**PLEOSDRAFT_1088526 (Ribosomal protein L15) in Pleurotus ostreatus**

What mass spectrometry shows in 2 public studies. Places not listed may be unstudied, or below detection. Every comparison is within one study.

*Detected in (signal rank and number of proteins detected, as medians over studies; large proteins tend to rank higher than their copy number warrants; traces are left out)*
  cultured cells [no. 200 of 3500 (2 studies, 130 to 280)]

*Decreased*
  Pleurotus ostreatus mycelium grown in submerged culture; xylose only vs glucose only as carbon source: 2.8x (n=2)
  Pleurotus ostreatus mycelium grown in submerged culture; 30% glucose/70% xylose vs glucose only as carbon source: 2.1x (n=2)